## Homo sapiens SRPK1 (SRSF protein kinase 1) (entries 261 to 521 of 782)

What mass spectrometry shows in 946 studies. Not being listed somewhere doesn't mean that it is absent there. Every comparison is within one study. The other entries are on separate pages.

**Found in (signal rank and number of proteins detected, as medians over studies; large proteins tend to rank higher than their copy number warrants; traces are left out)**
- AC16 cells (Homo sapiens with Severe acute respiratory syndrome coronavirus 2) [rank 1800 of 4400 (1 study)]
- Calu-3 cells (Homo sapiens with Severe acute respiratory syndrome coronavirus 2) [rank 2400 of 7400 (4 studies, 1800 to 2800)]
- fibroblasts (Homo sapiens with human cytomegalovirus) [rank 2200 of 6600 (1 study)]
- ChiPS4 cells [rank 1700 of 3900 (1 study)]
- iPSC-derived myoblasts [rank 2100 of 5700 (1 study)]
- glioblastoma stem cells [rank 1600 of 3400 (1 study)]
- OVCAR-3 cells [rank 2600 of 8700 (2 studies, 2100 to 3100)]
- podocytes [rank 1500 of 2900 (1 study)]
- SiHa cells (Homo sapiens with Human papillomavirus type 16) [rank 1700 of 3900 (1 study)]
- SNU-C5 cells [rank 2500 of 8000 (1 study)]
- WPMY-1 cells [rank 1500 of 3100 (1 study)]
- Kasumi-1 cells [rank 2000 of 5000 (2 studies, 1600 to 2300)]
- OKF6/TERT1 cells [rank 1800 of 4100 (1 study)]
- Hep3B2.1-7 cells [rank 2300 of 6600 (1 study)]
- enteroids [rank 2200 of 6300 (1 study)]
- HK-2 cells (Homo sapiens with Severe acute respiratory syndrome coronavirus 2) [rank 1800 of 4300 (1 study)]
- SK-HEP-1 cells [rank 1700 of 3600 (1 study)]
- iPSC-derived cardiac cells [rank 2300 of 6800 (1 study)]
- iPSC-derived cardiomyocytes [rank 2200 of 6200 (3 studies, 1600 to 3400)]
- A549 cells [rank 2300 of 6500 (24 studies, middle half 1900 to 2700)]
- A549-ACE2 cells (Homo sapiens with Severe acute respiratory syndrome coronavirus 2) [rank 2100 of 5700 (3 studies, 1300 to 2500)]
- HCCLM3 cells [rank 2200 of 5800 (1 study)]
- JHOC-5 cells [rank 2400 of 6900 (2 studies, 1900 to 2800)]
- LNCaP cells [rank 2200 of 6100 (6 studies, 830 to 3000)]
- mesenchymal stem cells [rank 2300 of 6300 (3 studies, 1900 to 2600)]
- ECRF24 cells [rank 1600 of 3300 (1 study)]
- EBC-1 cells [rank 2400 of 7100 (1 study)]
- KM12 cells [rank 2100 of 5500 (2 studies, 1400 to 2800)]
- MCF-7 cells [rank 2200 of 6100 (22 studies, middle half 1900 to 2900)]
- liver sinusoidal endothelial cells [rank 2400 of 6800 (1 study)]
- Hs 578T cells [rank 2200 of 5600 (2 studies, 2100 to 2200)]
- NCI-H292 cells [rank 2200 of 6000 (1 study)]
- dermal microvascular endothelial cells [rank 2400 of 6700 (2 studies, 2000 to 2700)]
- MRC-5 cells [rank 2000 of 4700 (2 studies, 1900 to 2000)]
- IMR-32 cells [rank 1600 of 3200 (1 study)]
- Huh1 cells [rank 2200 of 5900 (2 studies, 2000 to 2500)]
- VL-17A cells [rank 2300 of 6100 (1 study)]
- A375 cells [rank 2200 of 5900 (12 studies, middle half 1800 to 3100)]
- SNU-423 cells [rank 2400 of 6600 (1 study)]
- H9 embryonic stem cells [rank 2000 of 4600 (1 study)]
- Caki-2 cells [rank 1700 of 3300 (1 study)]
- A549-ACE2 cells [rank 2200 of 5700 (3 studies, 1200 to 2400)]
- lentoid bodies [rank 2800 of 8700 (1 study)]
- kidney endothelial cells [rank 2700 of 8500 (1 study)]
- 92-1 cells [rank 1600 of 2900 (1 study)]
- A-498 cells [rank 2200 of 5300 (2 studies, 1600 to 2700)]
- glioblastoma cells [rank 2500 of 7200 (3 studies, 2300 to 2700)]
- lung endothelial cells [rank 2700 of 8500 (1 study)]
- U251 cells [rank 2400 of 6600 (2 studies, 2100 to 2800)]
- lung [rank 2800 of 8800 (3 studies, 2500 to 5700)]
- MCF10A cells [rank 2000 of 4500 (10 studies, middle half 1500 to 2400)]
- PNT1A cells [rank 2200 of 5300 (1 study)]
- MV4-11 cells [rank 2400 of 6700 (5 studies, 1800 to 3100)]
- MelJuSo cells [rank 2100 of 5000 (2 studies, 1800 to 2400)]
- breast [rank 2300 of 5900 (1 study)]
- H1944 cells [rank 1500 of 2700 (1 study)]
- iPS cells [rank 1900 of 3800 (4 studies, 1600 to 2600)]
- HepAD38 cells [rank 2000 of 4400 (1 study)]
- neural progenitor cells [rank 2600 of 7300 (3 studies, 2300 to 3100)]
- SK-BR-3 cells [rank 2300 of 5600 (3 studies, 2000 to 3500)]
- liver metastasis [rank 2500 of 7000 (1 study)]
- T24 cells [rank 2400 of 6400 (2 studies, 1900 to 3000)]
- N/TERT-1 keratinocytes [rank 2500 of 6900 (1 study)]
- CHME3 cells [rank 1900 of 3800 (1 study)]
- BJ-5ta cells [rank 2400 of 6400 (1 study)]
- NB1 cells [rank 2800 of 8300 (2 studies, 2700 to 2900)]
- skin [rank 2000 of 4100 (2 studies, 1800 to 2100)]
- glioma stem cells [rank 2800 of 8500 (2 studies, 2300 to 3400)]
- TT cells [rank 2800 of 8100 (1 study)]
- acute myeloid leukemia cells [rank 2000 of 4300 (1 study)]
- limbal epithelial stem cells [rank 2000 of 4100 (1 study)]
- neural stem cell spheroids [rank 1600 of 2600 (1 study)]
- SK-MEL-28 cells [rank 3200 of 11000 (1 study)]
- AML cells [rank 2400 of 5800 (4 studies, 1200 to 3300)]
- Huh7 cells [rank 2700 of 7400 (8 studies, middle half 2400 to 3000)]
- CD8+ T cells [rank 1700 of 2900 (1 study)]
- cervical squamous cell carcinoma cells [rank 2500 of 6300 (1 study)]
- embryoid bodies [rank 2700 of 7200 (1 study)]
- induced neurons [rank 2700 of 7600 (3 studies, 1700 to 3800)]
- prostate tumor orthograft (Homo sapiens with Mus musculus) [rank 1700 of 3000 (1 study)]
- BT40 cells [rank 2200 of 4600 (1 study)]
- Huh7 cells (Homo sapiens with SARS coronavirus) [rank 2500 of 6500 (1 study)]
- skin fibroblasts [rank 2100 of 4500 (5 studies, 860 to 3600)]
- HUVEC [rank 2600 of 6500 (5 studies, 940 to 3100)]
- MCF7 and T47D cells [rank 2700 of 7400 (1 study)]
- RC-K8 cells [rank 2800 of 7800 (1 study)]
- SW480 and SW620 cells [rank 1900 of 3700 (1 study)]
- RT-112 cells [rank 1600 of 2600 (2 studies, 1500 to 1700)]
- COR-L24 cells [rank 2900 of 8500 (1 study)]
- adrenal gland [rank 2500 of 6300 (1 study)]
- liver endothelial cells [rank 2900 of 8400 (1 study)]
- HMy2.C1R cells [rank 2800 of 7700 (1 study)]
- DAOY cells [rank 2500 of 5900 (2 studies, 1900 to 3100)]
- DKFZ-BT66 cells [rank 2400 of 5700 (1 study)]
- IMR-90 cells [rank 2800 of 7500 (1 study)]
- Ishikawa cells [rank 2400 of 5400 (2 studies, 2300 to 2400)]
- Calu-3 cells [rank 2800 of 7400 (2 studies, 2600 to 3000)]
- peripheral blood leukemia cells [rank 2400 of 5600 (3 studies, 2200 to 2500)]
- fibroblasts (Homo sapiens with Human betaherpesvirus 5) [rank 2700 of 6900 (1 study)]
- A549-ACE2 cells (Homo sapiens with Severe acute respiratory syndrome-related coronavirus) [rank 2400 of 5700 (1 study)]
- Capan-2 cells [rank 2000 of 3700 (2 studies, 1600 to 2300)]
- kidney tubular epithelial cells [rank 3100 of 9200 (1 study)]
- EA.hy926 cells [rank 2900 of 7900 (2 studies, 2200 to 3500)]
- dermal fibroblasts [rank 2600 of 6200 (4 studies, 2300 to 5100)]
- NT2-D1 cells [rank 2300 of 4800 (1 study)]
- pericytes (Homo sapiens with Severe acute respiratory syndrome coronavirus 2) [rank 2600 of 6500 (1 study)]
- CD34+ hematopoietic stem/progenitor cells [rank 2700 of 7000 (1 study)]
- cerebral organoids [rank 2700 of 6800 (5 studies, 1700 to 3300)]
- A1847 cells [rank 2200 of 4400 (1 study)]
- MM.1S cells [rank 2500 of 5600 (8 studies, middle half 2200 to 2800)]
- bone marrow mesenchymal stem cells [rank 2400 of 5500 (2 studies, 2200 to 2600)]
- MNT-1 cells [rank 2500 of 5800 (2 studies, 1400 to 3600)]
- jejunal enteroids [rank 2700 of 6700 (1 study)]
- CFPAC-1 cells [rank 1600 of 2300 (1 study)]
- SH-SY5Y cells [rank 2900 of 7500 (12 studies, middle half 2400 to 3100)]
- 143B cells [rank 2200 of 4500 (1 study)]
- SK-MEL-2 cells [rank 2700 of 6600 (1 study)]
- PSN1 cells [rank 3100 of 8900 (1 study)]
- peripheral blood AML blasts [rank 2500 of 5500 (1 study)]
- cardiac endothelial cells [rank 3100 of 8400 (1 study)]
- MD55A3 cells [rank 2900 of 7700 (1 study)]
- bronchoalveolar lavage fluid [rank 2300 of 4600 (1 study)]
- pericytes (Homo sapiens with Human immunodeficiency virus 1 with Severe acute respiratory syndrome coronavirus 2) [rank 2700 of 6500 (1 study)]
- NBL-S cells [rank 2100 of 3900 (1 study)]
- colorectal adenoma [rank 2400 of 5200 (2 studies)]
- RERF-LC-KJ cells [rank 1900 of 3300 (1 study)]
- BT-474 cells [rank 2600 of 5800 (4 studies, 1600 to 2700)]
- umbilical vein endothelial cells [rank 2500 of 5600 (4 studies, 260 to 3700)]
- intrahepatic cholangiocarcinoma cell lines [rank 1800 of 2700 (1 study)]
- fibroblasts [rank 2900 of 7000 (4 studies, 1300 to 3500)]
- SW1990 cells [rank 2800 of 7000 (1 study)]
- Caco-2 cells [rank 2500 of 5200 (5 studies, 1400 to 3000)]
- mammary epithelial and breast cancer cell lines [rank 2200 of 4300 (1 study)]
- DKFZ-BT40 cells [rank 2600 of 5600 (1 study)]
- IGROV1 cells [rank 2500 of 5200 (1 study)]
- peripheral blood leukocytes [rank 2200 of 4100 (1 study)]
- pericytes [rank 2800 of 6500 (1 study)]
- KGN cells [rank 2200 of 4100 (3 studies, 1900 to 3000)]
- osteoblasts [rank 2900 of 7100 (1 study)]
- neutrophils [rank 1900 of 3100 (4 studies, 1600 to 2000)]
- pancreas [rank 2700 of 6200 (3 studies, 2600 to 4200)]
- 1BR3-hTERT cells [rank 3000 of 7400 (1 study)]
- NLF cells [rank 2100 of 3600 (1 study)]
- astrocytes (Homo sapiens with Human immunodeficiency virus 1 with Severe acute respiratory syndrome coronavirus 2) [rank 2600 of 5600 (1 study)]
- exocrine pancreas parenchyma [rank 2700 of 5900 (1 study)]
- blood outgrowth endothelial cells [rank 3200 of 8300 (1 study)]
- CD8+ CAR-T cells [rank 2800 of 6400 (1 study)]
- HFF-1 cells [rank 2400 of 4700 (4 studies, 980 to 4300)]
- astrocytes (Homo sapiens with Severe acute respiratory syndrome coronavirus 2) [rank 2600 of 5600 (1 study)]
- 451Lu cells [rank 2200 of 4000 (1 study)]
- trophectoderm stem cells [rank 1900 of 3000 (1 study)]
- iPSC-derived neuronal cells [rank 3100 of 7600 (1 study)]
- Burkitt lymphoma tumor [rank 2500 of 4900 (1 study)]
- QH cells [rank 2100 of 3500 (1 study)]
- iPSC-derived retinal pigment epithelium [rank 3100 of 7600 (1 study)]
- HGEK-16 gingival keratinocytes (Homo sapiens with Aggregatibacter aphrophilus) [rank 2100 of 3300 (1 study)]
- HFFF-TERT fibroblasts (Homo sapiens with Human betaherpesvirus 5) [rank 3000 of 7000 (2 studies, 2800 to 3200)]
- iPSC-derived neural cells [rank 3300 of 8300 (1 study)]
- BEAS-2B cells [rank 2600 of 5200 (2 studies, 1400 to 3800)]
- MDA-MB-415 cells [rank 2300 of 4000 (1 study)]
- colon mucosa [rank 2500 of 4600 (2 studies, 2200 to 2700)]
- AsPC-1 cells [rank 2300 of 4000 (3 studies, 1700 to 2400)]
- proximal tubular epithelial cells [rank 2900 of 6400 (1 study)]
- brainstem organoids [rank 2000 of 3000 (1 study)]
- tumor [rank 2900 of 6200 (1 study)]
- THP-1 macrophages [rank 2700 of 5500 (7 studies, 2200 to 3600)]
- HGEK-16 gingival keratinocytes [rank 2000 of 3100 (1 study)]
- BeWo b30 cells [rank 2300 of 4000 (1 study)]
- AML blasts [rank 2800 of 5800 (2 studies, 2200 to 3500)]
- HGEK-16 gingival keratinocytes (Homo sapiens with Aggregatibacter actinomycetemcomitans) [rank 2100 of 3300 (1 study)]
- lung tumor [rank 3000 of 6600 (3 studies, 2600 to 3200)]
- endothelial cells [rank 2500 of 4300 (1 study)]
- colon [rank 2500 of 4400 (4 studies, 860 to 3100)]
- A549-hACE2 cells (Homo sapiens with Severe acute respiratory syndrome coronavirus 2) [rank 3100 of 6700 (1 study)]
- HFF-1 cells (Homo sapiens with Monkeypox virus) [rank 2100 of 3000 (1 study)]
- SK-OV-3 cells [rank 2600 of 4800 (3 studies, 1500 to 3000)]
- metastatic pancreatic ductal adenocarcinoma tumor [rank 3200 of 7000 (1 study)]
- MUTZ-3 cells [rank 2500 of 4200 (1 study)]
- C3A cells [rank 2200 of 3400 (1 study)]
- HFF-1 cells (Homo sapiens with Human betaherpesvirus 5) [rank 2700 of 5100 (1 study)]
- HMEC-1 cells [rank 2200 of 3300 (1 study)]
- brain microvascular endothelial cells [rank 2700 of 5100 (4 studies, 2700 to 3000)]
- HGEK-16 gingival keratinocytes (Homo sapiens with Aggregatibacter aphrophilus with Aggregatibacter actinomycetemcomitans) [rank 2200 of 3300 (1 study)]
- A549-hACE2 cells [rank 3100 of 6700 (1 study)]
- endometrium [rank 2400 of 4000 (1 study)]
- AGS cells [rank 2800 of 5300 (3 studies, 1200 to 3300)]
- HFFF-TERT fibroblasts (Homo sapiens with human cytomegalovirus) [rank 2900 of 5800 (1 study)]
- UPMM3 cells [rank 2200 of 3200 (1 study)]
- SaOS-2 cells [rank 2800 of 5400 (2 studies, 2500 to 3200)]
- astrocytes [rank 2900 of 5600 (1 study)]
- ARPE-19 cells [rank 3600 of 8300 (1 study)]
- fibroblasts (Homo sapiens with Murine respirovirus) [rank 3400 of 7300 (1 study)]
- iPSC-derived neurons [rank 3300 of 6900 (5 studies, 1200 to 3900)]
- meibomian gland carcinoma cells [rank 2400 of 3800 (1 study)]
- blood neutrophils [rank 2500 of 4000 (5 studies, 1300 to 2700)]
- cancer-associated fibroblasts [rank 3300 of 6700 (2 studies, 3100 to 3500)]
- epidermis of skin equivalent [rank 2400 of 3700 (1 study)]
- urothelial cells (Homo sapiens with BK polyomavirus) [rank 3500 of 7500 (1 study)]
- breast tumor [rank 2800 of 4900 (3 studies, 1700 to 3400)]
- renal proximal tubular epithelial cells (Homo sapiens with BK polyomavirus) [rank 3500 of 7500 (1 study)]
- HFFF-TERT fibroblasts (Homo sapiens with Vaccinia virus) [rank 3400 of 6900 (2 studies, 3200 to 3600)]
- H4 neuroglioma cells [rank 2400 of 3500 (1 study)]
- craniopharyngioma [rank 3000 of 5300 (1 study)]
- CD4+ CAR-T cells [rank 2900 of 5100 (1 study)]
- ovarian tumor [rank 3500 of 7300 (3 studies, 2900 to 3900)]
- pancreatic stellate cells [rank 2700 of 4200 (1 study)]
- leukemic stem/progenitor cells [rank 3600 of 7800 (1 study)]
- hESC-derived organoids [rank 3500 of 7200 (1 study)]
- hepatic stellate cells [rank 3300 of 6400 (1 study)]
- tonsil [rank 2900 of 5000 (1 study)]
- urothelial cells [rank 3600 of 7500 (1 study)]
- KURAMOCHI cells [rank 3000 of 5100 (1 study)]
- testis [rank 3100 of 5700 (1 study)]
- iPSC-derived cortical neurons [rank 3100 of 5500 (2 studies, 3000 to 3100)]
- skin organoid epidermis [rank 3500 of 7100 (1 study)]
- foreskin fibroblasts [rank 3500 of 7200 (1 study)]
- placenta barrier model [rank 3500 of 7000 (1 study)]
- pancreatic neuroendocrine neoplasm [rank 3500 of 7000 (1 study)]
- exocrine pancreas [rank 3400 of 6700 (1 study)]
- memory T cells [rank 3100 of 5500 (1 study)]
- renal proximal tubular epithelial cells [rank 3700 of 7500 (1 study)]
- HFFF-TERT fibroblasts [rank 3500 of 6900 (2 studies)]
- intestinal epithelial cell monolayers [rank 3100 of 5500 (1 study)]
- skull bone marrow [rank 2800 of 4300 (1 study)]
- endothelial colony forming cells [rank 3900 of 8300 (1 study)]
- THP-1 macrophages (Homo sapiens with Vaccinia virus) [rank 3600 of 7200 (1 study)]
- iPSC-derived endothelial cells [rank 3500 of 6700 (1 study)]
- pelvis [rank 3100 of 5400 (1 study)]
- melanoma cells [rank 3700 of 7400 (1 study)]
- NIH:OVCAR-3 cells [rank 3000 of 4900 (1 study)]
- lung adenocarcinoma cells [rank 3700 of 7100 (2 studies, 1500 to 5800)]
- bone marrow plasma cells [rank 2700 of 3900 (1 study)]
- mobilized peripheral blood CD34+ cells [rank 4000 of 8300 (1 study)]
- SK-N-SH cells (Homo sapiens with Severe acute respiratory syndrome coronavirus 2) [rank 3000 of 4600 (1 study)]
- blastocyst [rank 3300 of 5800 (1 study)]
- SK-MEL-239 cells [rank 3000 of 4700 (1 study)]
- choroid plexus organoids [rank 3500 of 6300 (1 study)]
- naive T cells [rank 3300 of 5400 (1 study)]
- dental pulp stem cells [rank 2900 of 4400 (1 study)]
- liver [rank 3200 of 5000 (4 studies, 2100 to 5500)]
- AMO-1 cells [rank 3300 of 5300 (1 study)]
- cultured adipocytes [rank 3500 of 6000 (1 study)]
- OVSAHO cells [rank 3200 of 5000 (1 study)]
- vertebra [rank 3500 of 5700 (1 study)]
- stem cell-derived islets [rank 3200 of 4700 (1 study)]
- cardiac organoids [rank 3800 of 6600 (1 study)]
- HLE-B3 cells [rank 3200 of 4600 (1 study)]
- liver spheroids [rank 3700 of 5900 (1 study)]
- myotubes [rank 3300 of 4800 (1 study)]
- retinal pigment epithelium [rank 4000 of 7100 (1 study)]
- colon goblet cells [rank 4000 of 6800 (1 study)]
- pancreatic stroma [rank 3500 of 5300 (1 study)]
- transplanted colon organoids [rank 4000 of 6700 (1 study)]
- aortic smooth muscle cells [rank 3600 of 5300 (1 study)]
- jejunal mucosa [rank 4000 of 6400 (1 study)]
- midbrain organoids [rank 4000 of 6300 (1 study)]
- neurons [rank 3800 of 5800 (1 study)]
- peripheral blood mononuclear cells [rank 4000 of 6300 (3 studies, 3700 to 4100)]
- double-positive cells [rank 3800 of 5800 (1 study)]
- jejunal enterocytes [rank 4000 of 6200 (1 study)]
- pancreatic tumor [rank 4600 of 8200 (2 studies, 4300 to 5000)]